**Methylparaben**

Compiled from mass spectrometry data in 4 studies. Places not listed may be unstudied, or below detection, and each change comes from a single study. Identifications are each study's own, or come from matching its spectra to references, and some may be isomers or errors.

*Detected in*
* blood serum (Homo sapiens) [1 study]
* urine (Homo sapiens) [1 study]
* liver (Homo sapiens) [1 study]
* blood plasma (Mus musculus) [1 study]